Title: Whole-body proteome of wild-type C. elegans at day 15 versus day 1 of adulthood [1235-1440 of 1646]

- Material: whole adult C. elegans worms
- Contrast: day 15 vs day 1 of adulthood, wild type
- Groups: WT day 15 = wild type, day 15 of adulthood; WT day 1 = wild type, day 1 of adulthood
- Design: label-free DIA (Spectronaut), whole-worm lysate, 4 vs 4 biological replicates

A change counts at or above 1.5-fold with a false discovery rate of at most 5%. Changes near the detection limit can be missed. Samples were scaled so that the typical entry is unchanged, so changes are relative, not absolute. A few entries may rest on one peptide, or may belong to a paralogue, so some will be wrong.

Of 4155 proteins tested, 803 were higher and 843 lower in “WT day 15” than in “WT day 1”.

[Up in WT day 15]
- lsm-7 LSM Sm-like protein	1.8×, 4/4 agree
- sod-1 Superoxide dismutase [Cu-Zn]	1.8×, 4/4 agree
- vps-35 Vacuolar protein sorting-associated protein 35	1.8×, 4/4 agree
- C10B5.3 Uncharacterized protein	1.8×, 4/4 agree
- znf-593 Zinc finger protein 593 homolog	1.8×, 3/3 agree
- riok-2 Serine/threonine-protein kinase RIO2	1.8×, 4/4 agree
- igdb-2 Ig-like and fibronectin type-III domain-containing protein 2	1.8×, 4/4 agree
- CELE_D2092.4 Thioredoxin domain-containing protein	1.8×, 4/4 agree
- vha-4 V-type proton ATPase 21 kDa proteolipid subunit c''	1.8×, 4/4 agree
- CELE_F41G3.6 DUF2013 domain-containing protein	1.8×, 4/4 agree
- gstk-2 Glutathione s-transferase kappa 2	1.8×, 4/4 agree
- dpt-1 Dipeptidyl peptidase 3	1.8×, 4/4 agree
- CELE_T19B10.2 DUF19 domain-containing protein	1.8×, 4/4 agree
- F44B9.8 Probable replication factor C subunit 5	1.8×, 4/4 agree
- stdh-1 Putative steroid dehydrogenase 1	1.8×, 4/4 agree
- clec-85 C-type LECtin	1.8×, 4/4 agree
- CELE_T20F10.2 Si:ch211-1a19.3	1.8×, 4/4 agree
- hmr-1 Cadherin-related hmr-1	1.8×, 4/4 agree
- msrp-2 MS Related Protein	1.8×, 4/4 agree
- mev-1 Succinate dehydrogenase cytochrome b560 subunit, mitochondrial	1.8×, 4/4 agree
- ego-2 Enhancer of Glp-One (Glp-1)	1.8×, 3/3 agree
- spot-1 Putative methyltransferase spot-1	1.8×, 4/4 agree
- CELE_F54D5.3 NIM-2 protein	1.8×, 4/4 agree
- hoe-1 Zinc phosphodiesterase ELAC protein 2 homolog	1.8×, 4/4 agree
- F54D1.6 Uncharacterized protein F54D1.6	1.8×, 4/4 agree
- nprt-1 Nicotinate phosphoribosyltransferase	1.8×, 4/4 agree
- sago-1 Piwi-like protein	1.8×, 3/3 agree
- kin-3 Casein kinase II subunit alpha	1.8×, 4/4 agree
- CELE_F28H1.4 MARVEL domain-containing protein	1.8×, 4/4 agree
- cul-2 Cullin-2	1.8×, 4/4 agree
- mcm-7 DNA helicase	1.8×, 4/4 agree
- tth-1 Thymosin beta	1.8×, 4/4 agree
- sec-31 Yeast SEC homolog	1.8×, 4/4 agree
- C18E9.5 Conserved domain protein	1.8×, 4/4 agree
- osm-11 Notch ligand osm-11	1.8×, 4/4 agree
- vit-4 Vitellogenin-4	1.8×, 4/4 agree
- acl-2 Putative 1-acyl-sn-glycerol-3-phosphate acyltransferase acl-2	1.8×, 4/4 agree
- C44E4.5 NudC domain-containing protein 1	1.8×, 4/4 agree
- gyg-2 GlYcoGenin like	1.8×, 4/4 agree
- CELE_F13C5.2 Bromo domain-containing protein	1.8×, 4/4 agree
- CELE_Y48G10A.1 S-formylglutathione hydrolase	1.8×, 4/4 agree
- C54C8.12 Neuropeptide-Like Protein	1.8×, 4/4 agree
- CELE_K11D12.7 BPTI/Kunitz inhibitor domain-containing protein	1.8×, 4/4 agree
- CELE_F27C1.2 Copper transport protein	1.8×, 4/4 agree
- knl-1 Outer kinetochore KNL1 complex subunit knl-1	1.8×, 4/4 agree
- czw-1 Centromere/kinetochore protein zw10 homolog	1.8×, 4/4 agree
- tpxl-1 TPX2 (Targeting Protein for Xenopus Klp2)-Like	1.8×, 4/4 agree
- CELE_Y105C5B.15 Purple acid phosphatase	1.8×, 4/4 agree
- pus-1 tRNA pseudouridine synthase	1.8×, 4/4 agree
- inx-12 Innexin-12	1.8×, 4/4 agree
- CELE_Y58A7A.1 Copper transport protein	1.8×, 4/4 agree
- npa-1 Nematode Polyprotein Allergen related	1.7×, 4/4 agree
- CELE_Y104H12D.3 sphinganine-1-phosphate aldolase	1.7×, 4/4 agree
- F37C4.5 Protein F37C4.5	1.7×, 4/4 agree
- mdt-30 Glutamine/asparagine-rich protein mdt-30	1.7×, 4/4 agree
- fkb-2 Peptidylprolyl isomerase	1.7×, 4/4 agree
- aman-1 Alpha-mannosidase	1.7×, 4/4 agree
- prg-1 Piwi-like protein	1.7×, 4/4 agree
- edc-3 Yeast Enhancer of DeCapping homolog	1.7×, 4/4 agree
- rsp-7 Probable splicing factor, arginine/serine-rich 7	1.7×, 3/3 agree
- C49C8.5 Fibrinogen C-terminal domain-containing protein	1.7×, 4/4 agree
- hcp-4 CENP-C-like protein HCP-4	1.7×, 4/4 agree
- kcc-1 K+/Cl-Cotransporter	1.7×, 4/4 agree
- wdr-5.1 WD repeat-containing protein wdr-5.1	1.7×, 4/4 agree
- rpb-2 DNA-directed RNA polymerase II subunit RPB2	1.7×, 4/4 agree
- CELE_T10H10.2 Sulfhydryl oxidase	1.7×, 4/4 agree
- C01A2.4 Charged multivesicular body protein 2b	1.7×, 4/4 agree
- CELE_Y37D8A.3 Abnormal cell migration protein 18-like fibronectin type I domain-containing protein	1.7×, 4/4 agree
- ifa-4 Intermediate filament protein ifa-4	1.7×, 4/4 agree
- mel-28 Protein mel-28	1.7×, 4/4 agree
- dpl-1 Transcription factor dpl-1	1.7×, 4/4 agree
- knl-3 Kinetochore NuLl	1.7×, 4/4 agree
- lin-33 Ras-associating domain-containing protein	1.7×, 4/4 agree
- rps-27A Ubiquitin-like protein 1-ribosomal protein eS31 fusion protein	1.7×, 4/4 agree
- CELE_K06A9.1 VWFA domain-containing protein	1.7×, 4/4 agree
- cpi-2 Cystatin cpi-2	1.7×, 4/4 agree
- dhs-22 DeHydrogenases, Short chain	1.7×, 4/4 agree
- alh-10 ALdehyde deHydrogenase	1.7×, 4/4 agree
- cdk-1 Cyclin-dependent kinase 1	1.7×, 4/4 agree
- mcm-5 DNA replication licensing factor mcm-5	1.7×, 4/4 agree
- lsm-1 LSM Sm-like protein	1.7×, 4/4 agree
- nmy-2 Non-muscle MYosin	1.7×, 4/4 agree
- R05D3.9/R05D3.10 Uncharacterized protein R05D3.9	1.7×, 4/4 agree
- hmg-12 High mobility group protein hmg-12	1.7×, 4/4 agree
- far-1 Fatty-acid and retinol-binding protein 1	1.7×, 4/4 agree
- C01B10.3 Endonuclease/exonuclease/phosphatase family protein	1.7×, 4/4 agree
- klp-16 Kinesin like protein	1.7×, 4/4 agree
- tcc-1 Transmembrane and Coiled-Coil protein	1.7×, 4/4 agree
- C39H7.4 MARVEL domain-containing protein	1.7×, 4/4 agree
- C49C3.4 EGF-like domain-containing protein	1.7×, 4/4 agree
- cpl-1 Cathepsin L-like	1.7×, 4/4 agree
- spt-16 FACT complex subunit spt-16	1.7×, 4/4 agree
- haf-4 HAlF transporter (PGP related)	1.7×, 4/4 agree
- cyh-1 CYclin H	1.7×, 4/4 agree
- chpf-1 Calcineurin-like EF-Hand Protein Family member	1.7×, 4/4 agree
- chdp-1 Calponin homology domain-containing protein	1.7×, 4/4 agree
- mcm-6 DNA replication licensing factor mcm-6	1.7×, 4/4 agree
- arrd-25 ARRestin Domain protein	1.7×, 4/4 agree
- CELE_H34I24.2 CUB domain-containing protein	1.7×, 4/4 agree
- isy-1 Protein isy-1	1.7×, 4/4 agree
- ubq-1/ubq-2 Polyubiquitin-A	1.7×, 4/4 agree
- smn-1 SMN (Human Survival Motor Neuron gene) homolog	1.7×, 4/4 agree
- CELE_Y67D2.7 Early ELOngation arrest	1.7×, 4/4 agree

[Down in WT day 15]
- alh-4 Aldehyde dehydrogenase	1.8×, 4/4 agree
- tsp-8 Tetraspanin	1.8×, 4/4 agree
- mrpl-40 Mitochondrial Ribosomal Protein, Large	1.8×, 4/4 agree
- CELE_F40A3.2 EGF-like domain-containing protein	1.8×, 4/4 agree
- CELE_Y92H12BR.2 Chromatin target of PRMT1 protein C-terminal domain-containing protein	1.8×, 3/3 agree
- tomm-70 Mitochondrial import receptor subunit tomm-70	1.8×, 4/4 agree
- mrps-25 Small ribosomal subunit protein mS25	1.8×, 4/4 agree
- CELE_R04F11.5 Mitochondrial import inner membrane translocase subunit Tim29	1.8×, 4/4 agree
- mrps-30 Mitochondrial Ribosomal Protein, Small	1.8×, 4/4 agree
- sft-4 Surfeit locus protein 4 homolog	1.8×, 4/4 agree
- rps-10 Ribosomal Protein, Small subunit	1.8×, 4/4 agree
- C10G8.8 HABP4_PAI-RBP1 domain-containing protein	1.8×, 3/3 agree
- CELE_Y38F2AR.9 Protein transport protein Sec61 subunit beta	1.8×, 4/4 agree
- spg-7 AFG3-like protein spg-7	1.8×, 4/4 agree
- chp-1 Cysteine and histidine-rich domain-containing protein 1	1.8×, 4/4 agree
- ttr-47 TransThyretin-Related family domain	1.8×, 4/4 agree
- ndk-1 Nucleoside diphosphate kinase	1.8×, 4/4 agree
- CELE_F20G2.2 DeHydrogenases, Short chain	1.8×, 4/4 agree
- slc-36.2 SLC (SoLute Carrier) homolog	1.8×, 4/4 agree
- ndx-9 NAD-capped RNA hydrolase ndx-9	1.8×, 3/3 agree
- cdd-2 Cytidine deaminase	1.8×, 4/4 agree
- gdh-1 Glutamate dehydrogenase	1.8×, 4/4 agree
- erh-2 Enhancer of rudimentary homolog 2	1.8×, 3/3 agree
- daf-22 Non-specific lipid-transfer protein-like 2	1.8×, 4/4 agree
- F27D4.4 Zinc finger CCCH domain-containing protein 15 homolog	1.8×, 4/4 agree
- CELE_F20D1.9 Mitochondrial glutamate carrier 1	1.8×, 4/4 agree
- atic-1 5-Aminoimidazole-4-carboxamide ribonucleotide formylTransferase/IMP Cyclohydrolase homolog	1.8×, 4/4 agree
- map-2 Methionine aminopeptidase 2	1.8×, 4/4 agree
- dld-1 Dihydrolipoyl dehydrogenase, mitochondrial	1.8×, 4/4 agree
- oxy-5 Uncharacterized protein	1.8×, 4/4 agree
- cox-17 Cytochrome OXidase assembly protein	1.7×, 4/4 agree
- C05C10.3 Probable succinyl-CoA:3-ketoacid coenzyme A transferase, mitochondrial	1.7×, 4/4 agree
- ahcy-1 Adenosylhomocysteinase	1.7×, 4/4 agree
- CELE_F45H11.5 CHCH domain-containing protein	1.7×, 4/4 agree
- haf-6 HAlF transporter (PGP related)	1.7×, 4/4 agree
- CELE_Y71G12B.6 NAD(P)-binding domain-containing protein	1.7×, 4/4 agree
- dhs-25 DeHydrogenases, Short chain	1.7×, 4/4 agree
- CELE_F55F8.2 ATP-dependent RNA helicase	1.7×, 4/4 agree
- cysl-2 Bifunctional L-3-cyanoalanine synthase/cysteine synthase	1.7×, 4/4 agree
- mlc-3 Myosin, essential light chain	1.7×, 4/4 agree
- ufm-1 Ubiquitin-fold modifier 1	1.7×, 4/4 agree
- cnb-1 Protein phosphatase 2B regulatory subunit cnb-1	1.7×, 4/4 agree
- arf-1 ADP-ribosylation factor 1-like 2	1.7×, 4/4 agree
- upp-1 Uridine and thymidine phosphorylase	1.7×, 4/4 agree
- marg-1 Pharyngeal MARGginal cell marker	1.7×, 4/4 agree
- mrps-11 Mitochondrial Ribosomal Protein, Small	1.7×, 4/4 agree
- C06A8.3 SXP/RAL-2 family protein Ani s 5-like cation-binding domain-containing protein	1.7×, 4/4 agree
- pyr-1 Multifunctional protein pyr-1	1.7×, 4/4 agree
- K11H3.3 Putative tricarboxylate transport protein, mitochondrial	1.7×, 4/4 agree
- ZK512.4 Signal recognition particle 9 kDa protein	1.7×, 4/4 agree
- pgam-5 Serine/threonine-protein phosphatase Pgam5, mitochondrial	1.7×, 4/4 agree
- sel-2 Putative neurobeachin homolog	1.7×, 4/4 agree
- cpt-2 Carnitine Palmitoyl Transferase	1.7×, 4/4 agree
- mlc-1 Myosin regulatory light chain 1	1.7×, 4/4 agree
- CELE_Y54F10AM.5 NADH dehydrogenase [ubiquinone] 1 alpha subcomplex subunit 8	1.7×, 4/4 agree
- ttx-7 Inositol monophosphatase ttx-7	1.7×, 4/4 agree
- gcsh-2 Glycine cleavage system H protein	1.7×, 4/4 agree
- rplp-1 Large ribosomal subunit protein P1	1.7×, 4/4 agree
- sap-49 Splicing factor 3B subunit 4	1.7×, 4/4 agree
- clec-66 C-type LECtin	1.7×, 4/4 agree
- lpd-5 LiPid Depleted	1.7×, 4/4 agree
- mbf-1 MBF (Multiprotein bridging factor) transcriptional coactivator	1.7×, 4/4 agree
- CELE_Y37E11B.5 tRNA-dihydrouridine(47) synthase	1.7×, 4/4 agree
- F13C5.5 Uncharacterized protein F13C5.5	1.7×, 4/4 agree
- C29F7.2 CHK kinase-like domain-containing protein	1.7×, 4/4 agree
- rps-21 Small ribosomal subunit protein eS21	1.7×, 4/4 agree
- gldc-1 Glycine cleavage system P protein	1.7×, 4/4 agree
- bag-1 BAG family molecular chaperone regulator 1	1.7×, 4/4 agree
- gpd-2 Glyceraldehyde-3-phosphate dehydrogenase 2	1.7×, 4/4 agree
- rig-3 Neuronal immunoglobulin domain-containing protein rig-3	1.7×, 4/4 agree
- trap-3 TRanslocon-Associated Protein	1.7×, 4/4 agree
- clik-2 Calponin-like protein clik-2	1.7×, 4/4 agree
- myo-2 Myosin-2	1.7×, 4/4 agree
- lec-6 Galectin	1.7×, 4/4 agree
- acdh-11 Acyl-CoA dehydrogenase family member 11	1.7×, 4/4 agree
- F01G4.6 Phosphate carrier protein, mitochondrial	1.7×, 4/4 agree
- ddp-1 Mitochondrial import inner membrane translocase subunit Tim8	1.7×, 4/4 agree
- dhs-20 DeHydrogenases, Short chain	1.7×, 4/4 agree
- mppa-1 Mitochondrial-processing peptidase subunit alpha	1.7×, 4/4 agree
- icd-2 Nascent polypeptide-associated complex subunit alpha	1.7×, 4/4 agree
- CELE_Y66D12A.9 Proteasome activator complex subunit 3	1.7×, 4/4 agree
- C47B2.9 RNA-binding S4 domain-containing protein	1.7×, 4/4 agree
- hsp-60 Chaperonin homolog Hsp-60, mitochondrial	1.7×, 4/4 agree
- myo-5 MYOsin heavy chain structural genes	1.7×, 4/4 agree
- csr-1 Chromosome-Segregation and RNAi deficient	1.7×, 4/4 agree
- chch-3 MICOS complex subunit MIC19	1.7×, 4/4 agree
- mrps-16 Small ribosomal subunit protein bS16m	1.7×, 4/4 agree
- lpd-9 LiPid Depleted	1.7×, 4/4 agree
- lbp-1 Fatty acid-binding protein homolog 1	1.7×, 4/4 agree
- ZK673.2 Probable adenylate kinase isoenzyme ZK673.2	1.7×, 4/4 agree
- pck-2 Phosphoenolypyruvate CarboxyKinase	1.7×, 4/4 agree
- fah-1 Fumarylacetoacetase	1.7×, 4/4 agree
- zbp-1 Zipcode Binding Protein homolog	1.6×, 4/4 agree
- CELE_Y23H5B.5 U3 small nucleolar RNA-associated protein 15 homolog	1.6×, 4/4 agree
- hmg-1.1 HMG box domain-containing protein	1.6×, 4/4 agree
- abcf-2 ABC transporter, class F	1.6×, 4/4 agree
- slc-25a10 Mitochondrial dicarboxylate carrier	1.6×, 4/4 agree
- C16C10.2 Probable U3 small nucleolar RNA-associated protein 11	1.6×, 4/4 agree
- CELE_E02D9.1 K Homology domain-containing protein	1.6×, 4/4 agree
- C37C3.2 Eukaryotic translation initiation factor 5	1.6×, 4/4 agree
- acs-11 Fatty Acid CoA Synthetase family	1.6×, 4/4 agree
- CELE_ZK1321.4 PDZ domain-containing protein	1.6×, 4/4 agree
- CELE_K11B4.1 Ig-like domain-containing protein	1.6×, 4/4 agree